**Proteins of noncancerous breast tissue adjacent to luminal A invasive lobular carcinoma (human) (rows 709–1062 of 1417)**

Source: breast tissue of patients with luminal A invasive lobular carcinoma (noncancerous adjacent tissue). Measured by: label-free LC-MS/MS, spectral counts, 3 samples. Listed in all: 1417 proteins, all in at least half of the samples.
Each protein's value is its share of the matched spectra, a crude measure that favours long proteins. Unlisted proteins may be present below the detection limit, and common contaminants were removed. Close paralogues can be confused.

rank	gene name	protein	amount (%)	detected in
709	RPN2	Dolichyl-diphosphooligosaccharide--protein glycosyltransferase subunit 2	0.023	2/3
710	FLNC	Filamin-C	0.023	2/3
711	APEH	Acylamino-acid-releasing enzyme	0.023	2/3
712	PLTP	Phospholipid transfer protein	0.023	2/3
713	COPE	Coatomer subunit epsilon	0.023	3/3
714	PUF60	Poly(U)-binding-splicing factor PUF60	0.023	3/3
715	AKR7A2	Aflatoxin B1 aldehyde reductase member 2	0.023	3/3
716	RPL18	Large ribosomal subunit protein eL18	0.023	3/3
717	ATP5PB	ATP synthase peripheral stalk subunit b, mitochondrial	0.023	3/3
718	FGL2	Fibroleukin	0.023	3/3
719	TARDBP	TAR DNA-binding protein 43	0.023	3/3
720	C2	Complement C2	0.023	3/3
721	TMEM43	Transmembrane protein 43	0.023	2/3
722	MARCKS	Myristoylated alanine-rich C-kinase substrate	0.023	2/3
723	RPS11	Small ribosomal subunit protein uS17	0.023	2/3
724	APOC1	Apolipoprotein C-I	0.023	2/3
725	ARHGAP1	Rho GTPase-activating protein 1	0.023	2/3
726	PAFAH1B1	Platelet-activating factor acetylhydrolase IB subunit beta	0.023	2/3
727	PSMB1	Proteasome subunit beta type-1	0.023	2/3
728	IGKV2-28/IGKV2D-29/IGKV2D-30/…	Immunoglobulin kappa variable 2-28	0.022	3/3
729	RPS24	Small ribosomal subunit protein eS24	0.022	3/3
730	VASP	Vasodilator-stimulated phosphoprotein	0.022	3/3
731	RPL36	Large ribosomal subunit protein eL36	0.022	3/3
732	HSPA6/HSPA7	Heat shock 70 kDa protein 6	0.022	3/3
733	WARS1	Tryptophan--tRNA ligase, cytoplasmic	0.022	3/3
734	RBM39	RNA-binding protein 39	0.022	3/3
735	RAN	GTP-binding nuclear protein Ran	0.022	2/3
736	PDCD4	Programmed cell death protein 4	0.022	2/3
737	COPB1	Coatomer subunit beta	0.022	2/3
738	PAFAH1B2	Platelet-activating factor acetylhydrolase IB subunit alpha2	0.022	3/3
739	RTN4	Reticulon-4	0.022	3/3
740	PSMC3	26S proteasome regulatory subunit 6A	0.022	3/3
741	ERP44	Endoplasmic reticulum resident protein 44	0.022	2/3
742	COX5B	Cytochrome c oxidase subunit 5B, mitochondrial	0.022	2/3
743	CORO1A	Coronin-1A	0.022	2/3
744	SF3B2	Splicing factor 3B subunit 2	0.022	2/3
745	COL7A1	Collagen alpha-1(VII) chain	0.022	2/3
746	PSME2	Proteasome activator complex subunit 2	0.022	2/3
747	HSPA4	Heat shock 70 kDa protein 4	0.021	2/3
748	EIF4H	Eukaryotic translation initiation factor 4H	0.021	3/3
749	LASP1	LIM and SH3 domain protein 1	0.021	3/3
750	PSMB3	Proteasome subunit beta type-3	0.021	3/3
751	ADD1/ADD2	Alpha-adducin	0.021	3/3
752	SLC25A3	Solute carrier family 25 member 3	0.021	3/3
753	CRABP2	Cellular retinoic acid-binding protein 2	0.021	2/3
754	SCARB2	Lysosome membrane protein 2	0.021	2/3
755	S100B	Protein S100-B	0.021	2/3
756	SERPINB5	Serpin B5	0.021	2/3
757	CAPNS1/CAPNS2	Calpain small subunit 1	0.021	2/3
758	CCAR2	Cell cycle and apoptosis regulator protein 2	0.021	2/3
759	PPA2	Inorganic pyrophosphatase 2, mitochondrial	0.021	2/3
760	ALCAM	CD166 antigen	0.021	2/3
761	FUBP1	Far upstream element-binding protein 1	0.021	2/3
762	PPP2CB/PPP2CA	Serine/threonine-protein phosphatase 2A catalytic subunit beta isoform	0.021	2/3
763	IGHV4-4/IGHV4-30-2/IGHV4-61/…	Immunoglobulin heavy variable 4-4	0.021	3/3
764	SF3A3	Splicing factor 3A subunit 3	0.021	3/3
765	MZB1	Marginal zone B- and B1-cell-specific protein	0.021	2/3
766	SNU13	NHP2-like protein 1	0.021	2/3
767	FARSB	Phenylalanine--tRNA ligase beta subunit	0.021	2/3
768	CRK	Adapter molecule crk	0.021	2/3
769	TKFC	Triokinase/FMN cyclase	0.021	2/3
770	LARS1	Leucine--tRNA ligase, cytoplasmic	0.021	2/3
771	IGKV2-24	Immunoglobulin kappa variable 2-24	0.021	2/3
772	CIRBP	Cold-inducible RNA-binding protein	0.021	3/3
773	RPL14	Large ribosomal subunit protein eL14	0.021	3/3
774	EEA1	Early endosome antigen 1	0.02	3/3
775	OTUB1	Ubiquitin thioesterase OTUB1	0.02	3/3
776	MRC2	C-type mannose receptor 2	0.02	3/3
777	ACO1	Cytoplasmic aconitate hydratase	0.02	3/3
778	TSN	Translin	0.02	2/3
779	UBE2I	SUMO-conjugating enzyme UBC9	0.02	2/3
780	CSNK2A1/CSNK2A3	Casein kinase II subunit alpha	0.02	2/3
781	PGM2	Phosphopentomutase	0.02	2/3
782	AKAP12	A-kinase anchor protein 12	0.02	2/3
783	NAMPT	Nicotinamide phosphoribosyltransferase	0.02	2/3
784	MAP4	Microtubule-associated protein 4	0.02	2/3
785	DHX15/DHX16/DHX8	ATP-dependent RNA helicase DHX15	0.02	2/3
786	MAP1B/MAP1A	Microtubule-associated protein 1B	0.02	2/3
787	IGHV3-9/IGHV3-43D	Immunoglobulin heavy variable 3-9	0.02	3/3
788	TPT1	Translationally-controlled tumor protein	0.02	3/3
789	PARVA	Alpha-parvin	0.02	3/3
790	GSR	Glutathione reductase, mitochondrial	0.02	2/3
791	APMAP	Adipocyte plasma membrane-associated protein	0.02	3/3
792	ATP5F1D	ATP synthase F(1) complex subunit delta, mitochondrial	0.02	2/3
793	SNRPD2	Small nuclear ribonucleoprotein Sm D2	0.02	2/3
794	UBE2L5/UBE2L3	Ubiquitin-conjugating enzyme E2 L5	0.02	2/3
795	PFKM	ATP-dependent 6-phosphofructokinase, muscle type	0.02	2/3
796	GSTK1	Glutathione S-transferase kappa 1	0.02	2/3
797	S100A4	Protein S100-A4	0.02	3/3
798	SRSF2	Serine/arginine-rich splicing factor 2	0.02	3/3
799	ELAVL1	ELAV-like protein 1	0.02	2/3
800	IGKV2D-29/IGKV2D-26/IGKV2-29	Immunoglobulin kappa variable 2D-29	0.02	2/3
801	NDUFV1	NADH dehydrogenase [ubiquinone] flavoprotein 1, mitochondrial	0.02	3/3
802	TNKS1BP1	182 kDa tankyrase-1-binding protein	0.02	3/3
803	NDUFV2	NADH dehydrogenase [ubiquinone] flavoprotein 2, mitochondrial	0.02	3/3
804	CAPZA2	F-actin-capping protein subunit alpha-2	0.02	3/3
805	B2M	Beta-2-microglobulin	0.019	2/3
806	COL4A1/COL4A5	Collagen alpha-1(IV) chain	0.019	2/3
807	PSMD1	26S proteasome non-ATPase regulatory subunit 1	0.019	2/3
808	GOT1	Aspartate aminotransferase, cytoplasmic	0.019	2/3
809	PSMD5	26S proteasome non-ATPase regulatory subunit 5	0.019	2/3
810	RPL38	Large ribosomal subunit protein eL38	0.019	2/3
811	STT3A	Dolichyl-diphosphooligosaccharide--protein glycosyltransferase subunit STT3A	0.019	2/3
812	MAT2A	S-adenosylmethionine synthase isoform type-2	0.019	2/3
813	CMPK1	UMP-CMP kinase	0.019	2/3
814	RARS1	Arginine--tRNA ligase, cytoplasmic	0.019	2/3
815	CLIC4	Chloride intracellular channel protein 4	0.019	2/3
816	SERPINA4	Kallistatin	0.019	2/3
817	PCBP1	Poly(rC)-binding protein 1	0.019	2/3
818	IARS1	Isoleucine--tRNA ligase, cytoplasmic	0.019	3/3
819	C1QBP	Complement component 1 Q subcomponent-binding protein, mitochondrial	0.019	3/3
820	PDLIM7	PDZ and LIM domain protein 7	0.019	2/3
821	STAT1	Signal transducer and activator of transcription 1-alpha/beta	0.019	2/3
822	RPS7	Small ribosomal subunit protein eS7	0.019	2/3
823	UPF1	Regulator of nonsense transcripts 1	0.019	2/3
824	COPB2	Coatomer subunit beta'	0.019	2/3
825	GRHPR	Glyoxylate reductase/hydroxypyruvate reductase	0.019	2/3
826	LYZ	Lysozyme C	0.019	2/3
827	H1-3	Histone H1.3	0.019	2/3
828	H2BC11/H2BC17/H2BC3/…	Histone H2B type 1-J	0.019	3/3
829	PDHB	Pyruvate dehydrogenase E1 component subunit beta, mitochondrial	0.019	3/3
830	SNRPB/SNRPN	Small nuclear ribonucleoprotein-associated proteins B and B'	0.019	2/3
831	PACSIN2	Protein kinase C and casein kinase substrate in neurons protein 2	0.019	2/3
832	PRKAR2A	cAMP-dependent protein kinase type II-alpha regulatory subunit	0.019	2/3
833	RAD23B	UV excision repair protein RAD23 homolog B	0.019	2/3
834	TRIM25	E3 ubiquitin/ISG15 ligase TRIM25	0.019	2/3
835	EIF3B	Eukaryotic translation initiation factor 3 subunit B	0.019	2/3
836	PSMD13	26S proteasome non-ATPase regulatory subunit 13	0.019	2/3
837	C1QA	Complement C1q subcomponent subunit A	0.018	3/3
838	MAPK3	Mitogen-activated protein kinase 3	0.018	3/3
839	AP2A2	AP-2 complex subunit alpha-2	0.018	3/3
840	CBX1/CBX3	Chromobox protein homolog 1	0.018	3/3
841	MTPN	Myotrophin	0.018	3/3
842	CTNNA2	Catenin alpha-2	0.018	2/3
843	EIF3L	Eukaryotic translation initiation factor 3 subunit L	0.018	2/3
844	NDUFS3	NADH dehydrogenase [ubiquinone] iron-sulfur protein 3, mitochondrial	0.018	2/3
845	CYB5A	Cytochrome b5	0.018	2/3
846	RPS21	Small ribosomal subunit protein eS21	0.018	2/3
847	SEC31A	Protein transport protein Sec31A	0.018	2/3
848	SQOR	Sulfide:quinone oxidoreductase, mitochondrial	0.018	2/3
849	CRIP2	Cysteine-rich protein 2	0.018	2/3
850	IGLV3-19	Immunoglobulin lambda variable 3-19	0.018	3/3
851	CZIB	CXXC motif containing zinc binding protein	0.018	3/3
852	DDTL/DDT	D-dopachrome decarboxylase-like protein	0.018	3/3
853	NAPA	Alpha-soluble NSF attachment protein	0.018	3/3
854	GNPDA1/GNPDA2	Glucosamine-6-phosphate deaminase 1	0.018	3/3
855	SARS1	Serine--tRNA ligase, cytoplasmic	0.018	3/3
856	TPD52L2	Tumor protein D54	0.018	2/3
857	CD59	CD59 glycoprotein	0.018	2/3
858	EIF3E	Eukaryotic translation initiation factor 3 subunit E	0.018	2/3
859	RPA1	Replication protein A 70 kDa DNA-binding subunit	0.018	2/3
860	SCP2	Sterol carrier protein 2	0.018	2/3
861	IGKV3D-15/IGKV3D-7/IGKV3-15	Immunoglobulin kappa variable 3D-15	0.018	2/3
862	IGHV5-51	Immunoglobulin heavy variable 5-51	0.017	3/3
863	MYH14	Myosin-14	0.017	3/3
864	TMOD3	Tropomodulin-3	0.017	2/3
865	NCKAP1	Nck-associated protein 1	0.017	3/3
866	BTF3	Transcription factor BTF3	0.017	3/3
867	STOM	Stomatin	0.017	3/3
868	PDLIM4	PDZ and LIM domain protein 4	0.017	3/3
869	ERLIN1/ERLIN2	Erlin-1	0.017	2/3
870	PSMA2	Proteasome subunit alpha type-2	0.017	2/3
871	HDLBP	Vigilin	0.017	2/3
872	HSD17B12	Very-long-chain 3-oxoacyl-CoA reductase	0.017	2/3
873	PLIN3	Perilipin-3	0.017	2/3
874	VPS26A	Vacuolar protein sorting-associated protein 26A	0.017	2/3
875	VAPA	Vesicle-associated membrane protein-associated protein A	0.017	2/3
876	PSMD6	26S proteasome non-ATPase regulatory subunit 6	0.017	2/3
877	TLN2	Talin-2	0.017	2/3
878	HNRNPAB	Heterogeneous nuclear ribonucleoprotein A/B	0.017	2/3
879	DSG2	Desmoglein-2	0.017	2/3
880	SNX2	Sorting nexin-2	0.017	2/3
881	HMGB3	High mobility group protein B3	0.017	2/3
882	IGLV2-23	Immunoglobulin lambda variable 2-23	0.017	2/3
883	RPL22/RPL22L1	Large ribosomal subunit protein eL22	0.017	3/3
884	TRAP1	Heat shock protein 75 kDa, mitochondrial	0.017	3/3
885	PGRMC2	Membrane-associated progesterone receptor component 2	0.017	3/3
886	IGLV6-57	Immunoglobulin lambda variable 6-57	0.017	3/3
887	ARPC4	Actin-related protein 2/3 complex subunit 4	0.017	3/3
888	CNN2	Calponin-2	0.017	3/3
889	SLC25A1	Tricarboxylate transport protein, mitochondrial	0.017	2/3
890	UBE2N/UBE2NL	Ubiquitin-conjugating enzyme E2 N	0.017	2/3
891	API5	Apoptosis inhibitor 5	0.017	2/3
892	TXNL1	Thioredoxin-like protein 1	0.017	2/3
893	SELENOP	Selenoprotein P	0.017	2/3
894	APOC2	Apolipoprotein C-II	0.017	2/3
895	AKR1C3/AKR1C2/AKR1C1	Aldo-keto reductase family 1 member C3	0.017	3/3
896	PSMB4	Proteasome subunit beta type-4	0.017	3/3
897	FTH1	Ferritin heavy chain	0.017	3/3
898	PSMB8	Proteasome subunit beta type-8	0.016	3/3
899	EZR	Ezrin	0.016	3/3
900	IMPDH2	Inosine-5'-monophosphate dehydrogenase 2	0.016	3/3
901	SNRPD3	Small nuclear ribonucleoprotein Sm D3	0.016	3/3
902	EIF3H	Eukaryotic translation initiation factor 3 subunit H	0.016	3/3
903	RALY	RNA-binding protein Raly	0.016	2/3
904	LONP1	Lon protease homolog, mitochondrial	0.016	2/3
905	EIF4A2	Eukaryotic initiation factor 4A-II	0.016	2/3
906	GSTM2/GSTM4	Glutathione S-transferase Mu 2	0.016	2/3
907	EIF3CL/EIF3C	Eukaryotic translation initiation factor 3 subunit C-like protein	0.016	2/3
908	ADIRF	Adipogenesis regulatory factor	0.016	3/3
909	SUMO3/SUMO2/SUMO4	Small ubiquitin-related modifier 3	0.016	3/3
910	FKBP3	Peptidyl-prolyl cis-trans isomerase FKBP3	0.016	3/3
911	RPS26/RPS26P11	Small ribosomal subunit protein eS26	0.016	3/3
912	G3BP1	Ras GTPase-activating protein-binding protein 1	0.016	3/3
913	COX5A	Cytochrome c oxidase subunit 5A, mitochondrial	0.016	3/3
914	RPL11	Large ribosomal subunit protein uL5	0.016	3/3
915	EIF3G	Eukaryotic translation initiation factor 3 subunit G	0.016	3/3
916	PSMC4	26S proteasome regulatory subunit 6B	0.016	2/3
917	PSMD11	26S proteasome non-ATPase regulatory subunit 11	0.016	2/3
918	RCC2	Protein RCC2	0.016	2/3
919	RAD50	DNA repair protein RAD50	0.016	2/3
920	PADI2	Protein-arginine deiminase type-2	0.016	2/3
921	ANP32B	Acidic leucine-rich nuclear phosphoprotein 32 family member B	0.016	2/3
922	RPLP1	Large ribosomal subunit protein P1	0.016	3/3
923	HEBP2	Heme-binding protein 2	0.016	3/3
924	IGLV3-16/IGLV3-25/IGLV3-27	Immunoglobulin lambda variable 3-16	0.016	3/3
925	CD14	Monocyte differentiation antigen CD14	0.016	3/3
926	CDC5L	Cell division cycle 5-like protein	0.016	3/3
927	CD44	CD44 antigen	0.016	3/3
928	EWSR1	RNA-binding protein EWS	0.016	2/3
929	BASP1	Brain acid soluble protein 1	0.016	2/3
930	NUTF2	Nuclear transport factor 2	0.016	2/3
931	NDUFA9	NADH dehydrogenase [ubiquinone] 1 alpha subcomplex subunit 9, mitochondrial	0.016	2/3
932	RPS15A	Small ribosomal subunit protein uS8	0.016	2/3
933	ACAT2	Acetyl-CoA acetyltransferase, cytosolic	0.015	2/3
934	PRXL2A	Peroxiredoxin-like 2A	0.015	3/3
935	LIMS1	LIM and senescent cell antigen-like-containing domain protein 1	0.015	3/3
936	SART3	Spliceosome associated factor 3, U4/U6 recycling protein	0.015	2/3
937	BUB3	Mitotic checkpoint protein BUB3	0.015	2/3
938	GPD2	Glycerol-3-phosphate dehydrogenase, mitochondrial	0.015	2/3
939	PSMC2	26S proteasome regulatory subunit 7	0.015	2/3
940	DLAT	Dihydrolipoyllysine-residue acetyltransferase component of pyruvate dehydrogenase complex, mitochondrial	0.015	2/3
941	NDRG1	Protein NDRG1	0.015	2/3
942	IARS2	Isoleucine--tRNA ligase, mitochondrial	0.015	2/3
943	HCFC1	Host cell factor 1	0.015	2/3
944	PPP1R7	Protein phosphatase 1 regulatory subunit 7	0.015	2/3
945	ZYX	Zyxin	0.015	2/3
946	CDH1	Cadherin-1	0.015	2/3
947	RTRAF	RNA transcription, translation and transport factor protein	0.015	2/3
948	NDUFA5	NADH dehydrogenase [ubiquinone] 1 alpha subcomplex subunit 5	0.015	2/3
949	CD5L	CD5 antigen-like	0.015	2/3
950	UBQLN4/UBQLN2	Ubiquilin-4	0.015	2/3
951	IGLV1-44/IGLV1-47	Immunoglobulin lambda variable 1-44	0.015	2/3
952	SLC4A1	Band 3 anion transport protein	0.015	2/3
953	C1QC	Complement C1q subcomponent subunit C	0.015	3/3
954	S100A8	Protein S100-A8	0.015	3/3
955	LBP	Lipopolysaccharide-binding protein	0.015	3/3
956	DCTN1	Dynactin subunit 1	0.015	2/3
957	MCAM	Cell surface glycoprotein MUC18	0.015	2/3
958	SLC25A11	Mitochondrial 2-oxoglutarate/malate carrier protein	0.015	2/3
959	HLA-DRA/HLA-DQA2	HLA class II histocompatibility antigen, DR alpha chain	0.015	2/3
960	ATP6V1A	V-type proton ATPase catalytic subunit A	0.015	2/3
961	PSMA4	Proteasome subunit alpha type-4	0.015	2/3
962	NUCB1	Nucleobindin-1	0.015	2/3
963	MFAP5	Microfibrillar-associated protein 5	0.015	2/3
964	GATD3	Glutamine amidotransferase-like class 1 domain-containing protein 3, mitochondrial	0.015	2/3
965	PSMC6	26S proteasome regulatory subunit 10B	0.015	2/3
966	ARPC5	Actin-related protein 2/3 complex subunit 5	0.015	2/3
967	RAB2A/RAB2B	Ras-related protein Rab-2A	0.015	2/3
968	PRPF19	Pre-mRNA-processing factor 19	0.015	2/3
969	APOC3	Apolipoprotein C-III	0.014	3/3
970	SAA4	Serum amyloid A-4 protein	0.014	3/3
971	CUTA	Protein CutA	0.014	3/3
972	SMARCC2	SWI/SNF complex subunit SMARCC2	0.014	2/3
973	ACADSB	Short/branched chain specific acyl-CoA dehydrogenase, mitochondrial	0.014	2/3
974	MPI	Mannose-6-phosphate isomerase	0.014	2/3
975	PFKP	ATP-dependent 6-phosphofructokinase, platelet type	0.014	2/3
976	SAR1A/SAR1B	Small COPII coat GTPase SAR1A	0.014	2/3
977	IGHV2-26	Immunoglobulin heavy variable 2-26	0.014	3/3
978	GNS	N-acetylglucosamine-6-sulfatase	0.014	3/3
979	TGFB1I1	Transforming growth factor beta-1-induced transcript 1 protein	0.014	3/3
980	ATP5PF	ATP synthase peripheral stalk subunit F6, mitochondrial	0.014	3/3
981	ARPC3	Actin-related protein 2/3 complex subunit 3	0.014	3/3
982	SNRPB2	U2 small nuclear ribonucleoprotein B''	0.014	2/3
983	TRA2B	Transformer-2 protein homolog beta	0.014	2/3
984	SNRPD1	Small nuclear ribonucleoprotein Sm D1	0.014	2/3
985	SORD	Sorbitol dehydrogenase	0.014	2/3
986	NME1	Nucleoside diphosphate kinase A	0.014	2/3
987	CNPY2	Protein canopy homolog 2	0.014	2/3
988	GTF2I	General transcription factor II-I	0.014	2/3
989	SEPTIN10	Septin-10	0.014	2/3
990	SBSPON	Somatomedin-B and thrombospondin type-1 domain-containing protein	0.014	2/3
991	NIBAN1	Protein Niban 1	0.014	2/3
992	TUBB2A/TUBB2B	Tubulin beta-2A chain	0.014	2/3
993	CA2	Carbonic anhydrase 2	0.014	2/3
994	RO60	RNA-binding protein RO60	0.014	2/3
995	VPS4B/FIGNL1/VPS4A	Vacuolar protein sorting-associated protein 4B	0.014	2/3
996	IGKV1-17	Immunoglobulin kappa variable 1-17	0.014	2/3
997	MGP	Matrix Gla protein	0.013	2/3
998	RPL39/RPL39P5	Large ribosomal subunit protein eL39	0.013	3/3
999	SHMT1	Serine hydroxymethyltransferase, cytosolic	0.013	3/3
1000	SSC5D	Soluble scavenger receptor cysteine-rich domain-containing protein SSC5D	0.013	2/3
1001	PTPA	Serine/threonine-protein phosphatase 2A activator	0.013	2/3
1002	USP7	Ubiquitin carboxyl-terminal hydrolase 7	0.013	2/3
1003	GPD1	Glycerol-3-phosphate dehydrogenase [NAD(+)], cytoplasmic	0.013	2/3
1004	ETFB	Electron transfer flavoprotein subunit beta	0.013	2/3
1005	CD9	CD9 antigen	0.013	2/3
1006	COX6C	Cytochrome c oxidase subunit 6C	0.013	2/3
1007	PFDN6	Prefoldin subunit 6	0.013	3/3
1008	LAMP2	Lysosome-associated membrane glycoprotein 2	0.013	3/3
1009	RBM3	RNA-binding protein 3	0.013	3/3
1010	CDC42	Cell division control protein 42 homolog	0.013	2/3
1011	LEMD2	LEM domain-containing protein 2	0.013	2/3
1012	IGLV2-18	Immunoglobulin lambda variable 2-18	0.013	2/3
1013	ERAP1	Endoplasmic reticulum aminopeptidase 1	0.013	3/3
1014	ALAD	Delta-aminolevulinic acid dehydratase	0.013	3/3
1015	UQCRFS1P1/UQCRFS1	Putative cytochrome b-c1 complex subunit Rieske-like protein 1	0.013	3/3
1016	AIMP1	Aminoacyl tRNA synthase complex-interacting multifunctional protein 1	0.013	3/3
1017	MGST1	Microsomal glutathione S-transferase 1	0.013	3/3
1018	CFHR2/CFHR1	Complement factor H-related protein 2	0.013	3/3
1019	TMT1A	Thiol S-methyltransferase TMT1A	0.013	3/3
1020	RPL35A	Large ribosomal subunit protein eL33	0.013	2/3
1021	BCAP31	B-cell receptor-associated protein 31	0.013	2/3
1022	SORBS3	Vinexin	0.013	2/3
1023	SMC1A	Structural maintenance of chromosomes protein 1A	0.013	2/3
1024	CASK	Peripheral plasma membrane protein CASK	0.013	2/3
1025	GRB2	Growth factor receptor-bound protein 2	0.013	2/3
1026	AIFM1	Apoptosis-inducing factor 1, mitochondrial	0.013	2/3
1027	DKC1	H/ACA ribonucleoprotein complex subunit DKC1	0.013	2/3
1028	USP5	Ubiquitin carboxyl-terminal hydrolase 5	0.013	2/3
1029	FBP1	Fructose-1,6-bisphosphatase 1	0.013	2/3
1030	XPNPEP1	Xaa-Pro aminopeptidase 1	0.013	2/3
1031	ACTR1A	Alpha-centractin	0.013	2/3
1032	SHMT2	Serine hydroxymethyltransferase, mitochondrial	0.013	2/3
1033	FKBP10	Peptidyl-prolyl cis-trans isomerase FKBP10	0.013	2/3
1034	MYO1B	Unconventional myosin-Ib	0.013	2/3
1035	MCCC2	Methylcrotonoyl-CoA carboxylase beta chain, mitochondrial	0.013	2/3
1036	PRKAR1A	cAMP-dependent protein kinase type I-alpha regulatory subunit	0.013	2/3
1037	SLC25A24	Mitochondrial adenyl nucleotide antiporter SLC25A24	0.013	2/3
1038	IGKV2D-30/IGKV2-30	Immunoglobulin kappa variable 2D-30	0.013	2/3
1039	MAOA	Amine oxidase [flavin-containing] A	0.013	2/3
1040	CYC1	Cytochrome c1, heme protein, mitochondrial	0.012	3/3
1041	DGLUCY	D-glutamate cyclase, mitochondrial	0.012	3/3
1042	SNRPGP15/SNRPG	Putative small nuclear ribonucleoprotein G-like protein 15	0.012	3/3
1043	KARS1	Lysine--tRNA ligase	0.012	2/3
1044	SEC13	Protein SEC13 homolog	0.012	2/3
1045	SNRNP70	U1 small nuclear ribonucleoprotein 70 kDa	0.012	2/3
1046	PURB	Transcriptional regulator protein Pur-beta	0.012	2/3
1047	PSPC1	Paraspeckle component 1	0.012	2/3
1048	CDC37	Hsp90 co-chaperone Cdc37	0.012	2/3
1049	CTTN	Src substrate cortactin	0.012	2/3
1050	TWF2	Twinfilin-2	0.012	2/3
1051	LSM4	U6 snRNA-associated Sm-like protein LSm4	0.012	2/3
1052	NDUFA8	NADH dehydrogenase [ubiquinone] 1 alpha subcomplex subunit 8	0.012	2/3
1053	DBNL	Drebrin-like protein	0.012	2/3
1054	TOP1/TOP1MT	DNA topoisomerase 1	0.012	2/3
1055	DNAH8	Dynein axonemal heavy chain 8	0.012	3/3
1056	RPL36A/RPL36AL	Large ribosomal subunit protein eL42	0.012	3/3
1057	EIF2S1	Eukaryotic translation initiation factor 2 subunit 1	0.012	2/3
1058	PSMD3	26S proteasome non-ATPase regulatory subunit 3	0.012	2/3
1059	NAGA	Alpha-N-acetylgalactosaminidase	0.012	2/3
1060	PGRMC1	Membrane-associated progesterone receptor component 1	0.012	2/3
1061	MAT2B	Methionine adenosyltransferase 2 subunit beta	0.012	2/3
1062	NUDT21	Cleavage and polyadenylation specificity factor subunit 5	0.012	2/3